Title: Methylenetetrahydrofolate reductase (Amuc_1055) in Akkermansia muciniphila

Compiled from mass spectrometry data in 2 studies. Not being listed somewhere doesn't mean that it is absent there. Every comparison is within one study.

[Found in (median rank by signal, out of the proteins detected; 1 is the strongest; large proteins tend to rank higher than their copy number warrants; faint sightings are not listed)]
cultured cells [#760 of 1500 (1 study)]

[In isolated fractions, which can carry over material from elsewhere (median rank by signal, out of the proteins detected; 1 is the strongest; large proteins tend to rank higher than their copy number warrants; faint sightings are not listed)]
cultured cells, extracellular vesicles [#320 of 1200 (1 study)]

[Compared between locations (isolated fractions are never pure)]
extracellular vesicles vs EV-free supernatant — secreted fractions of Akkermansia muciniphila culture medium — 4.9-fold higher (n=3)